## At3g47070 (Uncharacterized protein At3g47070), Arabidopsis thaliana

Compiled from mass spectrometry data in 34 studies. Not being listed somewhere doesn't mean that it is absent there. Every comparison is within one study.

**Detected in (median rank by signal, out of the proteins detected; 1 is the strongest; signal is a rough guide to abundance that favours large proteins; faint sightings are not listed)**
- phyllosphere (Methylobacterium extorquens with Arabidopsis thaliana): no. 120 of 2200 (1 study)
- whole plant: no. 380 of 4600 (3 studies, 230 to 2300)
- rosette: no. 340 of 3100 (4 studies, 290 to 410)
- seedling: no. 400 of 4300 (9 studies, middle half 180 to 1200)
- leaf: no. 490 of 2800 (7 studies, 88 to 690)
- shoot: no. 1200 of 4800 (4 studies, 340 to 2500)
- seedling (Arabidopsis thaliana with Actinacidiphila cocklensis): no. 1100 of 2400 (1 study)
- seedling (Arabidopsis thaliana with Actinacidiphila bryophytorum): no. 1300 of 2400 (1 study)
- dry seed: no. 1400 of 2800 (1 study)
- leaf epidermis (Arabidopsis thaliana with Fusarium graminearum): no. 1800 of 3600 (1 study)
- leaf epidermis: no. 2300 of 3700 (1 study)

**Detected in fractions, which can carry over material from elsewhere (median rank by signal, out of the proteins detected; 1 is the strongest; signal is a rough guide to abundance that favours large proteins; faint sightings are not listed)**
- shoot, thylakoids: no. 71 of 2600 (1 study)
- leaf, thylakoid BN-PAGE band 3: no. 73 of 380 (1 study)
- leaf, soluble fraction: no. 170 of 790 (1 study)
- leaf, chloroplasts: no. 330 of 1400 (1 study)

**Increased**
- 12 h white light vs 0 h (etiolated) — whole seedlings of Arabidopsis thaliana Col-0 grown 3 days in the dark — 1.6-fold (n=3)
- 24 h white light vs 0 h (etiolated) — whole seedlings of Arabidopsis thaliana Col-0 grown 3 days in the dark — 4.2-fold (n=3)
- 48 h white light vs 0 h (etiolated) — whole seedlings of Arabidopsis thaliana Col-0 grown 3 days in the dark — 8.7-fold (n=3)
- 72 h white light vs 0 h (etiolated) — whole seedlings of Arabidopsis thaliana Col-0 grown 3 days in the dark — 10-fold (n=3)
- 96 h white light vs 0 h (etiolated) — whole seedlings of Arabidopsis thaliana Col-0 grown 3 days in the dark — 12-fold (n=3)

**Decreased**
- combined high light and chilling stress (72 h) vs control conditions, in Col-0 — rosette leaves of Arabidopsis thaliana Col-0 plants — 1.7-fold (n=3)
- ciaf1-1 mutant vs wild type Col-0 — leaves of mature rosette of Arabidopsis thaliana — 1.3-fold (n=2)
- 8 h high light vs normal light, in deg1 mutant — leaves of 5-week-old Arabidopsis thaliana Col-0 plants — 2.2-fold (n=4)
- cold acclimation vs non-acclimated — apoplastic cell wall-associated proteins extracted with CaCl2 from rosettes of Arabidopsis thaliana accession Col-0 — 2.5-fold (n=4)
- gun1-101 clpc1 double mutant (20 days) vs wild type (11 days) — seedlings of Arabidopsis thaliana Col-0 — 2.8-fold (n=3)
- 150 mM NaCl for 2 days vs untreated, in Col-0 — seedlings of Arabidopsis thaliana Col-0 — 3.3-fold (n=3)
- carbon starvation vs control with carbon — Arabidopsis thaliana Col-0 plants — 2.1-fold (n=4)
- nitrogen starvation vs control with nitrogen — Arabidopsis thaliana Col-0 plants — 2.2-fold (n=4)
- carbon starvation vs control with carbon, in atg5 knockout — Arabidopsis thaliana plants — 3.9-fold (n=4)
- nitrogen starvation vs control with nitrogen, in atg5 knockout — Arabidopsis thaliana plants — 5-fold (n=4); this study has 4 more such comparisons